Title: F-BAR and double SH3 domains protein 1 (FCHSD1), Homo sapiens [Q86WN1]

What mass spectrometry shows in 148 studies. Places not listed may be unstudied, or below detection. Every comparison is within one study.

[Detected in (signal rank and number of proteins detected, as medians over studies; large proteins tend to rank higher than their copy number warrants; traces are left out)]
bronchoalveolar lavage fluid  no. 780 of 4600 (1 study)
cardiac organoids  no. 1200 of 6600 (1 study)
stratum corneum  no. 1100 of 3500 (1 study)
Hs 578T cells  no. 1600 of 5500 (1 study)
LM2 cells  no. 2100 of 7400 (1 study)
endothelial colony forming cells  no. 2300 of 8300 (1 study)
mesangial cells  no. 2300 of 6800 (1 study)
organotypic epidermis  no. 2300 of 6700 (1 study)
iPSC-derived macrophages  no. 2700 of 7200 (2 studies, 1600 to 3700)
blastocyst  no. 2400 of 5800 (1 study)
bone marrow mesenchymal stem cells  no. 2400 of 5500 (2 studies, 1100 to 3700)
lung microvascular endothelial cells  no. 2200 of 4600 (1 study)
MRC-5 cells (Homo sapiens with Simian adenovirus Y25 with Severe acute respiratory syndrome coronavirus 2)  no. 2800 of 5900 (1 study)
MRC-5 cells  no. 2800 of 5900 (1 study)
melanoma  no. 3200 of 7300 (1 study)
kidney tubular epithelial cells  no. 3600 of 9200 (1 study)
HFFF-TERT fibroblasts (Homo sapiens with human cytomegalovirus)  no. 3200 of 7300 (1 study)
choroid plexus organoids  no. 3000 of 6300 (1 study)
articular chondrocytes  no. 3200 of 7200 (1 study)
Ishikawa cells  no. 3200 of 6800 (1 study)
MCF-7 cells  no. 3200 of 6600 (4 studies, 1800 to 5100)
osteoblasts  no. 3300 of 7100 (1 study)
memory T cells  no. 2900 of 5500 (1 study)
CHME3 cells  no. 2500 of 3800 (1 study)
iPSC-derived endothelial cells  no. 3400 of 6700 (1 study)
mature monocyte-derived dendritic cells  no. 2600 of 3800 (1 study)
fibroblasts (Homo sapiens with Murine respirovirus)  no. 3700 of 7300 (1 study)
NCI-H929 cells  no. 4000 of 8500 (1 study)
mesenchymal stem cells  no. 3600 of 6900 (2 studies, 3200 to 4000)
blood neutrophils  no. 3100 of 5000 (1 study)
exocrine pancreas  no. 3600 of 6700 (1 study)
OCI-Ly1 cells  no. 3900 of 7900 (1 study)
peripheral blood mononuclear cells  no. 3400 of 5900 (3 studies, 3200 to 4000)
HMy2.C1R cells  no. 3900 of 7700 (1 study)
dermal fibroblasts  no. 3400 of 5700 (4 studies, 940 to 3700)
fibroblasts  no. 3700 of 6800 (3 studies, 3200 to 4400)
low-grade serous ovarian carcinoma cell lines  no. 3400 of 5500 (1 study)
RC-K8 cells  no. 4100 of 7800 (1 study)
intestinal organoid monolayers  no. 3700 of 6300 (1 study)
THP-1 macrophages  no. 3400 of 5500 (3 studies, 3300 to 4400)
intestinal organoid monolayers (Homo sapiens with microbial community)  no. 3700 of 6300 (1 study)
THP-1 cells (Homo sapiens with Semliki Forest virus)  no. 3300 of 4900 (1 study)
midbrain organoids  no. 3700 of 6300 (1 study)
lung  no. 4700 of 9800 (2 studies, 4500 to 4900)
T cells  no. 3500 of 5400 (1 study)
OVCAR-8 cells  no. 3700 of 6000 (1 study)
pancreatic islets  no. 4000 of 6900 (1 study)
CD4+CCR6- T cells  no. 3400 of 5000 (1 study)
JJN-3 cells  no. 4500 of 8400 (1 study)
hTERT RPE-1 cells  no. 4400 of 7800 (2 studies)
MDA-MB-231 cells  no. 4300 of 7700 (7 studies, 1500 to 6200)
HMC3 cells  no. 4400 of 8100 (2 studies, 4000 to 4900)
SK-MEL-28 cells  no. 5200 of 11000 (1 study)
Caco-2 cells  no. 3900 of 6000 (2 studies, 3400 to 4400)
foreskin fibroblasts  no. 4300 of 7200 (1 study)
naive T cells  no. 3700 of 5400 (1 study)
iPSC-derived microglia  no. 4100 of 6500 (1 study)
RKO cells  no. 4400 of 7300 (1 study)
K562 cells  no. 4400 of 7500 (7 studies, 2200 to 5600)
bone marrow mesenchymal stromal cells  no. 3900 of 5800 (1 study)
synovial membrane  no. 4300 of 7000 (1 study)
A-498 cells  no. 4500 of 7400 (1 study)
T24 cells  no. 4600 of 7700 (2 studies, 3000 to 6200)
LS1034 cells  no. 4600 of 7900 (1 study)
SH-SY5Y cells  no. 4800 of 8600 (2 studies, 4600 to 5100)
BJ-5ta cells  no. 4200 of 6400 (1 study)
K029A cells  no. 4300 of 6600 (1 study)
TIG-3 cells  no. 4300 of 6700 (1 study)
A549 cells  no. 4500 of 7100 (2 studies, 3900 to 5000)
umbilical vein endothelial cells  no. 4300 of 6500 (1 study)
SK-MEL-147 cells  no. 4800 of 8000 (1 study)
THP-1 macrophages (Homo sapiens with Vaccinia virus)  no. 4500 of 7200 (1 study)
fibroblasts (Homo sapiens with human cytomegalovirus)  no. 4400 of 6600 (1 study)
valve interstitial cells  no. 4700 of 7600 (1 study)
breast tumor  no. 4500 of 6700 (1 study)
giant cell tumor of bone cells  no. 4600 of 7000 (1 study)
BT-549 cells  no. 4600 of 7200 (2 studies, 4400 to 4800)
GAMG cells  no. 4400 of 6600 (1 study)
dermal microvascular endothelial cells  no. 4400 of 6500 (1 study)
SK-MEL-2 cells  no. 4900 of 8000 (1 study)
pericytes (Homo sapiens with Severe acute respiratory syndrome coronavirus 2)  no. 4400 of 6500 (1 study)
Calu-3 cells (Homo sapiens with Severe acute respiratory syndrome coronavirus 2)  no. 4800 of 7500 (2 studies, 4200 to 5300)
H441 cells  no. 5000 of 7700 (2 studies, 4500 to 5400)
induced pluripotent stem cells  no. 5300 of 8800 (2 studies, 5000 to 5500)
PANC-1 cells  no. 5200 of 8500 (2 studies, 4800 to 5600)
A431 cells  no. 5100 of 7900 (1 study)
HUVEC  no. 5000 of 7700 (2 studies, 3700 to 6400)
BLM cells  no. 5100 of 7700 (1 study)
osteosarcoma cells  no. 4900 of 7100 (1 study)
MEG-01 cells  no. 5000 of 7400 (1 study)
lentoid bodies  no. 5500 of 8700 (1 study)
HFFF-TERT fibroblasts (Homo sapiens with Human betaherpesvirus 5)  no. 5200 of 7800 (1 study)
MV4-11 cells  no. 5100 of 7400 (1 study)
cholangiocytes  no. 5100 of 7500 (1 study)
blood outgrowth endothelial cells  no. 5400 of 8300 (1 study)
leukemic stem/progenitor cells  no. 5200 of 7800 (1 study)
PC-3 cells  no. 5600 of 9000 (1 study)
mobilized peripheral blood CD34+ cells  no. 5400 of 8300 (1 study)
urothelial cells  no. 5200 of 7500 (1 study)
cardiac endothelial cells  no. 5500 of 8400 (1 study)
A549 cells (Homo sapiens with Influenza A virus)  no. 5600 of 8600 (1 study)
NCI-H1975 cells  no. 5400 of 7900 (1 study)
lung endothelial cells  no. 5600 of 8500 (1 study)
1321N1 cells  no. 6300 of 11000 (1 study)
kidney endothelial cells  no. 5600 of 8500 (1 study)
head and neck squamous cell carcinoma tumor  no. 6000 of 9200 (1 study)
liver endothelial cells  no. 5800 of 8400 (1 study)
LS180 cells  no. 7000 of 11000 (1 study)
HCT116 cells  no. 7100 of 11000 (1 study)
iPSC-derived cardiomyocytes  no. 7500 of 11000 (1 study)
MDA-MB-468 cells  no. 7500 of 11000 (1 study)

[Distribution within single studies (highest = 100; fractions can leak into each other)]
pleura cancer cell lines 100, kidney cancer cell lines 57, thyroid cancer cells 56, urinary tract cancer cells 56, down to prostate cancer cell lines 19
HCC70 cells 100, HCC1569 cells 87, MCF7 cells 77, BT-549 cells 75, down to HCC1187 cells 26
MDA-MB-157 cells 100, SUM149PT cells 75, MCF7 cells 73, CAL-51 cells 60, down to HCC1419 cells 29
MDA-MB-231 cells 100, BT-549 cells 55, MDA-MB-468 cells 53, MDA-MB-453 cells 39, down to HCC1937 cells 30
380 cells 100, COG-LL-355h cells 94, COG-LL-402h cells 93, Kasumi-9 cells 90, down to MHH-CALL-4 cells 9
iPSC-derived endothelial cells 100, HUVEC 99, induced pluripotent stem cells 16

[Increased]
human A431 epidermoid carcinoma cells; gefitinib (48 h) vs untreated, both with control siRNA: 1.4-fold (n=3)
human ASC/TERT1 adipose-derived mesenchymal stem cells carrying an empty vector; osteogenic induction for 14 days vs growth medium (day 0), mock control cells: 1.9-fold (n=3)
cultured human cells; FBL knockdown vs scrambled control, 96 h: 1.3-fold (n=3)
patient-derived GNS166 glioma stem cells cultured as adherent neural stem cell cultures; 5 µM FRB56 vs untreated: 1.5-fold (n=4)
human HCT116 cells with auxin-inducible degron-tagged UPF1; auxin-induced UPF1 depletion (12 h) vs DMSO: 1.7-fold (n=3)
human HCT116 cells with auxin-inducible degron-tagged UPF1; auxin-induced UPF1 depletion (15 h) vs DMSO: 1.8-fold (n=5)
human HCT116 cells with auxin-inducible degron-tagged UPF1; auxin-induced UPF1 depletion (18 h) vs DMSO: 1.8-fold (n=5)
human HCT116 cells with auxin-inducible degron-tagged UPF1; auxin-induced UPF1 depletion (24 h) vs DMSO: 2.3-fold (n=4)
human HL-60 acute myeloid leukemia cells; venetoclax-azacitidine resistant subline vs parental: 6.4-fold (n=4)
human HT29 colorectal cancer cells; PHD2 and GSTP1 double knockout vs control: 1.5-fold (n=3)
proliferative early-passage human IMR90 lung fibroblasts; Inflachromene (5 days) vs untreated: 1.7-fold (n=3)
human iPSC-derived endothelial cells vs human induced pluripotent stem cells; iPSC-derived endothelial cells (day 21) vs undifferentiated iPSCs: 6.5-fold (n=3)
human induced pluripotent stem cells differentiated into keratinocytes in culture; day 17 of differentiation vs day 0: 2-fold (n=5)
human MCF7 breast cancer cells; STARD7 shRNA knockdown vs control shRNA: 2.3-fold (n=3)
human MDA-MB-231 breast cancer cells; palbociclib (7 days) vs DMSO, in serum-containing medium: 1.6-fold (n=2)
human MDA-MB-231 breast cancer cells; palbociclib (7 days) vs DMSO, serum-free medium for the last 24 h: 1.5-fold (n=3)
human MIA PaCa-2 pancreatic cancer cells; hydroxychloroquine vs water control: quantified only in HCQ (n=3)
human OMM2.5 uveal melanoma cells expressing Cas9 with a doxycycline-inducible CDS2 sgRNA; doxycycline-induced CDS2 knockout vs DMSO vehicle: 1.4-fold (n=3)
human pancreatic ductal adenocarcinoma cells; JWJ-01-306 (5 days) vs DMSO: 1.5-fold (n=3)
human RPE1 cells arrested in G1 with palbociclib; palbociclib 6 days vs 2 days: 1.3-fold (n=3)
human SH-SY5Y neuroblastoma cells; differentiated vs undifferentiated, wild type: 3.3-fold (n=3)
human SH-SY5Y neuroblastoma cells; heterozygous USP7 knockout vs wild type, differentiated: 2.4-fold (n=3)
human SH-SY5Y neuroblastoma cells; differentiation for 10 days vs undifferentiated, wild type: 1.8-fold (n=3)
human THP-1 cells; Semliki Forest virus infection vs mock: 1.8-fold (n=4)
human U251 glioblastoma cells under continuous temozolomide treatment; temozolomide for 3 days vs untreated: 1.6-fold (n=5)
human U251 glioblastoma cells under continuous temozolomide treatment; temozolomide for 6 days vs untreated: 2.4-fold (n=5)
human U251 glioblastoma cells under continuous temozolomide treatment; temozolomide for 10 days vs untreated: 1.8-fold (n=5)
human U251 glioblastoma cells under continuous temozolomide treatment; temozolomide for 13 days vs untreated: 1.7-fold (n=5)

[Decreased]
primary B cells isolated from human peripheral blood and cultured; EBV infection (2 days) vs uninfected: 1.6-fold (n=3)
primary B cells isolated from human peripheral blood and cultured; EBV infection (4 days) vs uninfected: 3-fold (n=3)
primary B cells isolated from human peripheral blood and cultured; EBV infection (7 days) vs uninfected: 3-fold (n=3)
primary B cells isolated from human peripheral blood and cultured; EBV infection (14 days) vs uninfected: 3-fold (n=3)
primary B cells isolated from human peripheral blood and cultured; EBV infection (28 days) vs uninfected: 3-fold (n=3)
human HEK293T cells; chronic heat stress 39 °C for 4 days vs 37 °C, wild type: 1.6-fold (n=3)
H9 human embryonic stem cells differentiating into induced neurons by NGN2 induction; day 1 vs day 0 of neuronal differentiation: 1.3-fold (n=2)
H9 human embryonic stem cells differentiating into induced neurons by NGN2 induction; day 2 vs day 0 of neuronal differentiation: 1.6-fold (n=2)
H9 human embryonic stem cells differentiating into induced neurons by NGN2 induction; day 4 vs day 0 of neuronal differentiation: 1.3-fold (n=2)
human induced pluripotent stem cells 201B7 vs human dermal fibroblasts HDF1388 in culture; iPSC 201B7 vs parental dermal fibroblasts: 2.8-fold (n=3)
human KOLF2.1J iPSCs differentiated into neurons in culture; day 3 of neuronal differentiation vs undifferentiated iPSCs: 2.9-fold (n=5)
human KOLF2.1J iPSCs differentiated into neurons in culture; day 7 of neuronal differentiation vs undifferentiated iPSCs: 3.7-fold (n=5)
human KOLF2.1J iPSCs differentiated into neurons in culture; day 10 of neuronal differentiation vs undifferentiated iPSCs: 2.4-fold (n=5)
human KOLF2.1J iPSCs differentiated into neurons in culture; day 14 of neuronal differentiation vs undifferentiated iPSCs: 2-fold (n=5)
human KOLF2.1J iPSCs differentiated into neurons in culture; day 21 of neuronal differentiation vs undifferentiated iPSCs: 1.6-fold (n=5)
human iPSC-derived (KOLF2.1J) neurons differentiated for 21 days; HSV-1 (MOI 1, 5 days) vs mock infection: 1.6-fold (n=3)
human Ff-I01 iPSCs differentiated into hepatocyte-like cells in 2D culture; day 7 of differentiation vs day 0 iPSCs: 1.7-fold (n=3)
human Ff-I01 iPSCs differentiated into hepatocyte-like cells in 2D culture; day 9 of differentiation vs day 0 iPSCs: 2-fold (n=3)
human Ff-I01 iPSCs differentiated into hepatocyte-like cells in 2D culture; day 11 of differentiation vs day 0 iPSCs: 2-fold (n=3)
human K029A melanoma cells; chronic BRAF-inhibitor resistant vs parental, both DMSO-treated: 1.8-fold (n=3)

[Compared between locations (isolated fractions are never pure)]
Homo sapiens CD4+ T cells; nucleus vs cytosol, resting cells: 3.8-fold lower (n=3)
Homo sapiens CD4+ T cells; membrane/organelle fraction vs cytosol, resting cells: 3.8-fold lower (n=3)
Homo sapiens; HUVECs vs iPSCs: 5.6-fold higher (n=3)

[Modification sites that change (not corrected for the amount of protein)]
S425 phosphorylation (Q86WN1): human skin-derived mast cells cultured from skin; SCF (8 min) vs untreated: quantified only in SCF 8 min (n=3)
S425 and/or S430 phosphorylation (Q86WN1): human foreskin fibroblast HFF-1 cells; monkeypox virus infection (24 h) vs mock: quantified only in MPXV 24 h (n=5)
S444 phosphorylation (Q86WN1): human NCI-H358 lung cancer cells; MRTX1257 (24 h) vs DMSO: 1.5-fold higher (n=4)
T452 phosphorylation (Q86WN1): human SW837 colorectal cancer cells; MRTX1257 (24 h) vs DMSO: 1.5-fold higher (n=4)